== KIF3C Kinesin-like protein, Chlorocebus sabaeus ==

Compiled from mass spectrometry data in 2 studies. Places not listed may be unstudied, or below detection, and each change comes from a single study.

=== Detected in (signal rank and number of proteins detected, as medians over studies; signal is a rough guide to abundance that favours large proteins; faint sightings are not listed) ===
COS-7 cells | rank 3300 of 7900 (1 study)
Vero E6 cells (Chlorocebus sabaeus with Severe acute respiratory syndrome coronavirus 2) | rank 2900 of 6100 (1 study)
Vero E6 cells | rank 3000 of 6100 (1 study)